## At1g70190 (F20P5.9 protein) in Arabidopsis thaliana [AT1G70190]

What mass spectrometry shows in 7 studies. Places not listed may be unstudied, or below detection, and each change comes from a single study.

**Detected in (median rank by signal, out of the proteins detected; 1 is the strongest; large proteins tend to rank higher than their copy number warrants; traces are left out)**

whole plant | no. 1900 of 7700 (2 studies, 1800 to 2000)
root | no. 2400 of 6600 (3 studies, 650 to 3400)
seedling | no. 3400 of 5700 (2 studies, 3200 to 3500)

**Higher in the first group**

carbon starvation vs control with carbon, in atg5 knockout, in Arabidopsis thaliana plants: 2.6-fold (n=4)
carbon starvation vs control with carbon, in atg7 knockout, in Arabidopsis thaliana plants: 1.8-fold (n=4)

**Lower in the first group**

10 mM KNO3 vs 1 mM KNO3, in Col-0 wild type, in roots of 11-day-old Arabidopsis thaliana seedlings: 1.7-fold (n=4)
72 h white light vs 0 h (etiolated), in whole seedlings of Arabidopsis thaliana Col-0 grown 3 days in the dark: 1.6-fold (n=3)
96 h white light vs 0 h (etiolated), in whole seedlings of Arabidopsis thaliana Col-0 grown 3 days in the dark: 1.8-fold (n=3)